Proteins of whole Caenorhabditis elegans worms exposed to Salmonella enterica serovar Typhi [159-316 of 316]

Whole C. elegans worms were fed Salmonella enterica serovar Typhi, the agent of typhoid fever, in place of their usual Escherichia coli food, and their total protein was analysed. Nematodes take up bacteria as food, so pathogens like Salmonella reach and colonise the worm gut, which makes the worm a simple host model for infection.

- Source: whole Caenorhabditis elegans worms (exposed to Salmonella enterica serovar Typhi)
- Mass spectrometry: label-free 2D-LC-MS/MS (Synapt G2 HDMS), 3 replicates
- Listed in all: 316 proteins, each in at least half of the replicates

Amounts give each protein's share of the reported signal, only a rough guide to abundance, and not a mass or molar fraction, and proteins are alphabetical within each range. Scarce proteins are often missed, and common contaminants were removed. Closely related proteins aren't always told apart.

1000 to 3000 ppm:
- acdh-7 – Acyl CoA DeHydrogenase [Q22781]
- alh-3 – 10-formyltetrahydrofolate dehydrogenase [G5ECV9]
- app-1 – Xaa-Pro aminopeptidase app-1 [O44750]
- cas-1 – Adenylyl cyclase-associated protein [Q95YA9]
- cct-8 – T-complex protein 1 subunit theta [Q9N358]
- CELE_H04J21.1 – Domain of unknown function WSN domain-containing protein [O61207]
- CELE_R03E9.2 – Glycosyl hydrolase family 63 C-terminal domain-containing protein [Q21662]
- cpd-1 – CarboxyPeptidase D family [P91359]
- ctc-2 – Cytochrome c oxidase subunit 2 [P24894]
- dld-1 – Dihydrolipoyl dehydrogenase, mitochondrial [O17953]
- fln-1 – FiLamiN (Actin binding protein) homolog [D0IMZ5]
- gsr-1 – Glutathione reductase, mitochondrial [Q93379]
- ifa-1 – Intermediate filament protein ifa-1 [P90901]
- ifc-2/ifc-1 – Intermediate filament protein ifc-2 [Q21067]
- ipgm-1 – 2,3-bisphosphoglycerate-independent phosphoglycerate mutase [G5EFZ1]
- lec-2 – 32 kDa GBP [Q20684]
- mec-12 – Tubulin alpha-3 chain [P91910]
- pyk-1 – Pyruvate kinase [B7WNA0]
- rme-1 – Receptor Mediated Endocytosis [G5ECC3]

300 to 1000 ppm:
- aagr-3 – Acid Alpha Glucosidase Relate [Q20239]
- aars-2 – Alanine--tRNA ligase, cytoplasmic [O01541]
- AC3.5 – Aminopeptidase-like protein AC3.5 [Q17405]
- acdh-10 – Probable medium-chain specific acyl-CoA dehydrogenase 10, mitochondrial [Q22347]
- acdh-12 – Acyl CoA DeHydrogenase [Q19057]
- acs-11 – Fatty Acid CoA Synthetase family [Q20264]
- acs-5 – Fatty Acid CoA Synthetase family [Q9XWD1]
- alh-7 – ALdehyde deHydrogenase [O02266]
- B0334.3 – 2-hydroxyacyl-CoA lyase [Q17474]
- bckd-1A – 2-oxoisovalerate dehydrogenase subunit alpha, mitochondrial [O45924]
- C05C10.3 – Probable succinyl-CoA:3-ketoacid coenzyme A transferase, mitochondrial [Q09450]
- C07D8.6 – NADP-dependent oxidoreductase domain-containing protein [P91020]
- C09G1.2 – KRAP_IP3R_bind domain-containing protein [Q17863]
- C44E4.4 – Lupus La protein [O01806]
- cand-1 – Cullin-associated NEDD8-dissociated protein 1 [G5ED41]
- cars-1 – Cysteinyl Amino-acyl tRNA Synthetase [A0A061ACL3]
- cct-1 – T-complex protein 1 subunit alpha [P41988]
- cct-3 – T-complex protein 1 subunit gamma [Q9N4J8]
- cct-5 – T-complex protein 1 subunit epsilon [P47209]
- cct-6 – T-complex protein 1 subunit zeta [P46550]
- cct-7 – Chaperonin Containing TCP-1 [Q9TZS5]
- cdc-48.2 – Transitional endoplasmic reticulum ATPase homolog 2 [P54812]
- CELE_F18F11.1 – Peroxisomal membrane protein 4 [P91262]
- CELE_F31E9.3 – F-box domain-containing protein [O45428]
- CELE_F32B5.1 – arginine kinase [O01854]
- CELE_K07E3.4 – formate--tetrahydrofolate ligase [Q21284]
- CELE_K08E3.5 – UTP--glucose-1-phosphate uridylyltransferase [Q69Z13]
- CELE_R05F9.6 – phosphoglucomutase (alpha-D-glucose-1,6-bisphosphate-dependent) [Q21742]
- CELE_R151.2 – ribose-phosphate diphosphokinase [Q21994]
- CELE_T02G5.7 – Acetyl-CoA C-acetyltransferase [Q22101]
- CELE_T08H10.1 – NADP-dependent oxidoreductase domain-containing protein [Q22352]
- CELE_T19D12.4 – VWFA domain-containing protein [O76836]
- CELE_W08E12.7 – Peptidase M24 domain-containing protein [Q9N5B3]
- CELE_Y37E3.17 – Dimethylglycine dehydrogenase, mitochondrial [H2L0N9]
- CELE_Y43F4B.5 – Phosphoglucomutase-2 [O45934]
- CELE_Y55F3AM.13 – FH2 domain-containing protein [Q9N362]
- CELE_Y69A2AR.18 – F-ATPase gamma subunit [Q95XJ0]
- CELE_Y71F9AL.9 – CUE domain-containing protein [Q9N4I3]
- CELE_ZC434.7 – PRORP domain-containing protein [Q23317]
- cey-2 – C. Elegans Y-box [P91306]
- chc-1 – Probable clathrin heavy chain 1 [P34574]
- clec-63 – C-type LECtin [O45444]
- cpt-2 – Carnitine Palmitoyl Transferase [G5ECS9]
- csp-2 – Putative inactive caspase B [Q9TZP5]
- cth-2 – Putative cystathionine gamma-lyase 2 [P55216]
- ctl-2 – Peroxisomal catalase 1 [Q27487]
- cysl-3 – Cysteine synthase 3 [O01592]
- daf-22 – Non-specific lipid-transfer protein-like 2 [G5EDP2]
- dhs-6 – DeHydrogenases_ Short chain [Q09979]
- egl-4 – cGMP-dependent protein kinase egl-4 [O76360]
- egl-45 – Eukaryotic translation initiation factor 3 subunit A [P34339]
- eps-8 – EPS (Human endocytosis) related [A0A061ACM2]
- erfa-1 – Eukaryotic peptide chain release factor subunit 1 [O16520]
- fars-3 – Phenylalanine--tRNA ligase beta subunit [Q19713]
- fbxb-21 – F-box B protein [P91538]
- fkb-6 – Peptidylprolyl isomerase [O45418]
- gcst-1 – Aminomethyltransferase [Q22968]
- got-1.2 – Aspartate aminotransferase, cytoplasmic [Q22067]
- gpa-16 – Guanine nucleotide-binding protein alpha-16 subunit [Q9N2V6]
- gpd-1/gpd-4 – Glyceraldehyde-3-phosphate dehydrogenase 1 [P04970]
- gpi-1 – Glucose-6-phosphate isomerase [Q7K707]
- hel-1 – Spliceosome RNA helicase DDX39B homolog [Q18212]
- hphd-1 – Hydroxyacid-oxoacid transhydrogenase, mitochondrial [Q9U2M4]
- hpo-34 – ZM domain-containing protein [E3W743]
- hrp-2 – HnRNP A1 homolog [Q9NLD1]
- iars-1 – Isoleucine--tRNA ligase, cytoplasmic [Q21926]
- idh-2 – Isocitrate dehydrogenase [O17643]
- ima-3 – Importin subunit alpha-3 [Q19969]
- imb-3 – IMportin Beta family [Q9N5V3]
- irg-7 – Protein irg-7 [A0A131MBU3]
- ivd-1 – Isovaleryl-CoA dehydrogenase [G5EEH6]
- K12H4.7 – Putative serine protease K12H4.7 [P34528]
- laf-1 – ATP-dependent RNA helicase laf-1 [D0PV95]
- lap-2 – Putative aminopeptidase W07G4.4 [Q27245]
- lea-1 – Plant Late Embryo Abundant (LEA) related [G5EDH9]
- let-716 – rRNA biogenesis protein RRP5 [Q18038]
- mccc-1 – MethylCrotonoyl-Coenzyme A Carboxylase (Alpha) [O45430]
- mel-32 – Serine hydroxymethyltransferase [P50432]
- nkb-1/nkb-3 – Sodium/potassium-transporting ATPase subunit beta-1 [Q93235]
- nmy-1 – Non-muscle MYosin [Q20641]
- nol-56 – Nucleolar protein 56 [Q21276]
- nuo-1 – NADH dehydrogenase [ubiquinone] flavoprotein 1_ mitochondrial [Q17880]
- nuo-5 – NADH Ubiquinone Oxidoreductase [Q9N4Y8]
- pars-1 – Prolyl Amino-acyl tRNA Synthetase [Q22620]
- pcaf-1 – p300/CBP Associated Factor homolog [Q9N3S7]
- pdha-1 – Probable pyruvate dehydrogenase E1 component subunit alpha, mitochondrial [P52899]
- pdhb-1 – Pyruvate dehydrogenase E1 component subunit beta, mitochondrial [O44451]
- pdi-6 – Protein disulfide-isomerase A6 homolog [Q11067]
- phb-2 – Mitochondrial prohibitin complex protein 2 [P50093]
- prdh-1 – Proline dehydrogenase 1, mitochondrial [O45228]
- prp-19 – Pre-mRNA-processing factor 19 [Q10051]
- R53.4 – Putative ATP synthase subunit f, mitochondrial [Q22021]
- rcq-5 – ReCQ DNA helicase family [Q19046]
- ribo-1 – Dolichyl-diphosphooligosaccharide--protein glycosyltransferase subunit 1 [Q9GZH4]
- ril-1 – RNAi-Induced Longevity [O17694]
- rpl-10a – Large ribosomal subunit protein uL1 [Q9N4I4]
- rpl-12 – Large ribosomal subunit protein uL11 [P61865]
- rpl-23A.1 – Large ribosomal subunit protein uL23A [P48162]
- rpl-6 – Large ribosomal subunit protein eL6 [P47991]
- rpn-6.1/ltd-1 – Probable 26S proteasome regulatory subunit rpn-6.1 [Q20938]
- rps-3A – Small ribosomal subunit protein eS1 [P48154]
- rps-4 – Small ribosomal subunit protein eS4 [Q9N3X2]
- rps-6 – Small ribosomal subunit protein eS6 [Q9NEN6]
- rpt-6 – 26S proteasome regulatory subunit 8 [Q9XTT9]
- sart-3 – Spliceosome associated factor 3, U4/U6 recycling protein [Q17430]
- sca-1 – Calcium-transporting ATPase [G5EEK8]
- spe-5 – V-type proton ATPase subunit B 2 [Q9N5A0]
- tars-1 – Threonine--tRNA ligase, cytoplasmic [P52709]
- tba-8 – Tubulin alpha-8 chain [P52274]
- tufm-1 – Elongation factor Tu homologue [G5ECM6]
- ucr-2.2 – Ubiquinol-Cytochrome c oxidoReductase complex [Q22370]
- vdac-1 – Probable voltage-dependent anion-selective channel [Q21752]
- vha-14 – V-type proton ATPase subunit D [P34462]
- vha-2 – V-type proton ATPase 16 kDa proteolipid subunit 2/3 [P34546]
- vps-54 – Vacuolar protein sorting-associated protein 54 [Q22639]

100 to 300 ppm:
- arrd-25 – ARRestin Domain protein [Q17624]
- B4YEQ8 – Mitochondrial adenine nucleotide translocase 1.2
- C06E1.1 – Uncharacterized protein C06E1.1 [P34296]
- CELE_F13A7.12 – Methyltransferase FkbM domain-containing protein [Q7YTN9]
- CELE_F33D11.10 – RNA helicase [O44781]
- CELE_K06G5.1 – VWFA domain-containing protein [Q9XUT9]
- CELE_Y71H2AM.11 – Peptidase M20 dimerisation domain-containing protein [Q9BL46]
- CELE_Y77E11A.2 – NAD(+) kinase [Q9N4A9]
- CELE_ZK742.4 – NADH:flavin oxidoreductase/NADH oxidase N-terminal domain-containing protein [Q23091]
- dkc-1 – Putative H/ACA ribonucleoprotein complex subunit 4 [O17919]
- F27D4.1 – Probable electron transfer flavoprotein subunit alpha, mitochondrial [Q93615]
- fln-2 – FiLamiN (Actin binding protein) homolog [A0A0K3ASN9]
- goa-1/gpa-1/gpa-7/… – Guanine nucleotide-binding protein G(o) subunit alpha [P51875]
- gpa-1 – Guanine nucleotide-binding protein alpha-1 subunit [Q60MJ0]
- hpd-1 – 4-hydroxyphenylpyruvate dioxygenase [Q22633]
- ifd-2 – Intermediate filament protein ifd-2 [Q19782]
- ifp-1 – Intermediate filament protein ifp-1 [Q09501]
- lin-49 – Protein lin-49 [Q20318]
- lmp-1 – LAMP family protein lmp-1 [Q11117]
- mec-7 – Tubulin beta-1 chain [P12456]
- pgl-3 – Guanyl-specific ribonuclease pgl-3 [G5EBV6]
- sars-1 – Probable serine--tRNA ligase, cytoplasmic [Q18678]
- sti-1 – Stress-induced-phosphoprotein 1 [O16259]

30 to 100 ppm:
- ostb-1 – Dolichyl-diphosphooligosaccharide--protein glycosyltransferase 48 kDa subunit [P45971]